# ALD4 – Potassium-activated aldehyde dehydrogenase, mitochondrial in Saccharomyces cerevisiae

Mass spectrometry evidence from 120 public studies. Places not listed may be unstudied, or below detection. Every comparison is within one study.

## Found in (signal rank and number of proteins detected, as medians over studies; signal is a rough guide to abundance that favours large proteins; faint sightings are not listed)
meiotic cells  rank 8 of 2600 (1 study)
colonies  rank 34 of 2500 (1 study)
yeast bread (Triticum aestivum with Saccharomyces cerevisiae)  rank 70 of 1400 (1 study)
cultured cells  rank 280 of 2800 (94 studies, middle half 83 to 410)

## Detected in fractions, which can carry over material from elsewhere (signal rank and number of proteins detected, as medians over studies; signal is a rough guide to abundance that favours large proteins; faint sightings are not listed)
cultured cells, mitochondria  rank 12 of 2600 (7 studies, 1 to 56)
cultured cells, vacuoles  rank 130 of 1600 (4 studies, 100 to 210)
cultured cells, vacuolar membrane  rank 340 of 2600 (1 study)
cultured cells, 1,000 g pellet  rank 470 of 3900 (1 study)
cultured cells, 3,000 g pellet  rank 480 of 3900 (1 study)
cultured cells, soluble fraction  rank 470 of 2700 (3 studies, 220 to 690)
cultured cells, insoluble fraction  rank 560 of 3200 (2 studies, 480 to 640)
cultured cells, nucleus  rank 610 of 3400 (2 studies, 340 to 880)
cultured cells, chromatin  rank 840 of 4600 (1 study)

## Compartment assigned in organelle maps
mitochondrion  yeast cells

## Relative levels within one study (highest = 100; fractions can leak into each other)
fractions of cultured cells: whole 100, crude membranes 18, ER membranes, Rtn1 immunoisolation 17, carbonate-washed membranes 9
fractions of cultured cells: 100 kDa filter retentate 100, 50 kDa filter retentate 21, 30 kDa filter retentate 8
fractions of cultured cells: 3,000 g pellet 100, 1,000 g pellet 96, 6,000 g pellet 14, cytosol 1

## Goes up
Saccharomyces cerevisiae cells; stationary phase vs logarithmic phase, both in YPD medium: 2.7x (n=2)
wild-type Saccharomyces cerevisiae cells grown in SCD medium; tunicamycin (4 h) vs untreated: 2.2x (n=4)
wild-type Saccharomyces cerevisiae cells grown in SCD medium; rpn4 deletion vs wild type, both untreated: 1.7x (n=4)
wild-type Saccharomyces cerevisiae cells grown in SCD medium; tunicamycin (4 h) vs untreated, in rpn4 deletion cells: 2x (n=4)
soluble fraction of Saccharomyces cerevisiae cultures; 37 °C for 30 min vs 25 °C: 1.8x (n=6)
soluble fraction of Saccharomyces cerevisiae cultures; 37 °C for 30 min then recovery at 25 °C vs 25 °C: 1.9x (n=3)
Saccharomyces cerevisiae cells in culture, treated with bortezomib; heat stress 37 °C for 30 min vs 25 °C, both with bortezomib: 2.2x (n=3)
Saccharomyces cerevisiae cells; 42 °C for 60 min vs 25 °C, wild type: 3.7x (n=3)
Saccharomyces cerevisiae cells; 37 °C for 60 min vs 25 °C, wild type: 2x (n=2)
Saccharomyces cerevisiae anchor-away strain cells; 42 °C for 30 min vs 25 °C, control strain: 1.6x (n=3)
Saccharomyces cerevisiae BY4741 cells grown in YPD; 41°C for 4 h vs 25°C, in wild-type: 9.4x (n=3)
formaldehyde cross-linked total lysate (low-speed clarified) of Saccharomyces cerevisiae cells expressing Myc-tagged Tpk3; heat stress (39 C) vs unstressed: 3.3x (n=3)
high-speed sedimentation fractions of cross-linked lysate of Saccharomyces cerevisiae cells expressing Myc-tagged Tpk3; heat stress (39 C) vs unstressed, supernatant fraction: 2.9x (n=3)
Saccharomyces cerevisiae BY4741 cells; 2 h glycerol at 37°C vs glucose, wild type: 12x (n=4)
clarified lysate of Saccharomyces cerevisiae BY4742 cells from log-phase culture; desiccated and rehydrated soluble fraction vs total lysate: 1.8x (n=3)
Saccharomyces cerevisiae cells; ethanol vs glucose as carbon source, wild type: 27x (n=4)
whole cells of Saccharomyces cerevisiae strain BY4741; oleate vs glucose as carbon source: 2.1x (n=4)
haploid Saccharomyces cerevisiae cells grown in SCD medium; glucose starvation in SC medium for 20 h vs exponential growth in glucose medium: 3.2x (n=4)
haploid Saccharomyces cerevisiae cells grown in SCD medium; prior heat shock vs no heat shock, 1 h glucose starvation: 2.3x (n=4)
haploid Saccharomyces cerevisiae cells grown in SCD medium; prior heat shock vs no heat shock, 20 h glucose starvation: 1.6x (n=4)

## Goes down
Saccharomyces cerevisiae chemostat cultures at dilution rate 0.2 per hour; nitrogen limitation (C/N 30) vs carbon limitation: 5.9x (n=2)
Saccharomyces cerevisiae chemostat cultures at dilution rate 0.2 per hour; nitrogen limitation (C/N 50) vs carbon limitation: 7.1x (n=2)
Saccharomyces cerevisiae chemostat cultures at dilution rate 0.2 per hour; nitrogen limitation (C/N 115) vs carbon limitation: 6.3x (n=2)
Saccharomyces cerevisiae bioethanol strain Ethanol Red grown in anaerobic glucose-limited chemostats; 12 °C vs 30 °C: 3.4x (n=3)
Saccharomyces cerevisiae cells; Hsf1 depletion with Msn2/Msn4 deletion vs wild type, at 37 °C for 60 min: 3.4x (n=2)
Saccharomyces cerevisiae cells; Hsf1 depletion with Msn2/Msn4 deletion vs wild type, at 42 °C for 60 min: 2.5x (n=3)
Saccharomyces cerevisiae cells; Hsf1 depletion with Msn2/Msn4 deletion vs wild type, at 25 °C: 1.9x (n=3)
Saccharomyces cerevisiae anchor-away strain cells; Hsf1 depletion with Msn2/Msn4 deletion vs control strain, at 25 °C: 2.6x (n=3); this study has 2 more such comparisons
sucrose gradient fractions of formaldehyde-crosslinked cytoplasmic extracts from Saccharomyces cerevisiae BY4741 cells; 0.45 mM H2O2 (15 min) vs untreated, monosome fraction: 3x (n=4)
sucrose gradient fractions of formaldehyde-crosslinked cytoplasmic extracts from Saccharomyces cerevisiae BY4741 cells; 10 mM 3-AT (15 min) vs untreated, monosome fraction: 6.2x (n=4)
Saccharomyces cerevisiae cells; 2 h recovery vs YPE growth, wild type: 1.9x (n=3)
Saccharomyces cerevisiae W303-derived yeast cells; atg13 pho81 double deletion vs wild type, both under phosphate starvation: 1.6x (n=3)
Saccharomyces cerevisiae W303-derived yeast cells; atg13 deletion vs wild type, both under nitrogen starvation: 1.6x (n=3)
Saccharomyces cerevisiae W303-derived yeast cells; atg13 pho81 double deletion vs wild type, both under nitrogen starvation: 1.6x (n=3)
haploid Saccharomyces cerevisiae cells grown in SCD medium; antimycin A vs no antimycin A, 20 h glucose starvation: 4.6x (n=4)

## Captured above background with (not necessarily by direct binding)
anti-HA pull-downs from Saccharomyces cerevisiae cell lysates; HA-PUB1 mutant N pull-down vs background control pull-down: 4x (n=5)
Psd1-His containing complexes from mitochondria of Saccharomyces cerevisiae; Psd1-His vs untagged wild type: 3.2x (n=4)
anti-HA immunoprecipitates from isolated mitochondria of Saccharomyces cerevisiae; Aim11-HA pull-down vs empty vector: quantified only in Aim11-HA (n=2)

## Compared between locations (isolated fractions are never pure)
high-speed sedimentation fractions of cross-linked lysate of Saccharomyces cerevisiae cells expressing Myc-tagged Tpk3; pellet vs supernatant fraction, unstressed: 19x lower (n=3)
Saccharomyces cerevisiae cells expressing Elo3 bait grown in SCD complete medium; Elo3-isolated ER membranes vs whole cell lysate: 5x lower (n=3)
Saccharomyces cerevisiae cells expressing Rtn1 bait grown in SCD complete medium; Rtn1-isolated ER membranes vs whole cell lysate: 4.5x lower (n=3)

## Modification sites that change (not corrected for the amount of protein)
S269 phosphorylation (P46367): Saccharomyces cerevisiae wild-type cells grown in synthetic dextrose complete medium; nitrogen starvation vs exponential growth, wild type: 1.5x higher (n=6)
S96 phosphorylation (P46367): Saccharomyces cerevisiae cells grown in synthetic dextrose complete medium; rapamycin for 1 h vs untreated, in npr1 deletion cells: 2.1x lower (n=3)
S96 phosphorylation (P46367): Saccharomyces cerevisiae wild-type cells grown in synthetic dextrose complete medium; nitrogen starvation vs exponential growth, wild type: 1.5x higher (n=6)